== Valyl-Glycine ==

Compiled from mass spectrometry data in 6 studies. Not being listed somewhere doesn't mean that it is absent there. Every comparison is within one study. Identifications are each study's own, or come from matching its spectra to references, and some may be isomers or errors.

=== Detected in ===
  cultured cells (Eggerthella lenta)	1 study
  cultured cells (Fusobacterium nucleatum)	1 study
  liver (Homo sapiens)	1 study
  jejunum lumen (Homo sapiens)	1 study
  A549 cells (Homo sapiens)	1 study
  A549 cells (Homo sapiens with Rickettsia parkeri)	1 study
  feces (Homo sapiens)	1 study
  feces (microbial community with Homo sapiens)	1 study

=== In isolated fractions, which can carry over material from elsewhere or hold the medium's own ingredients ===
  cultured cells, culture medium (Veillonella parvula)	1 study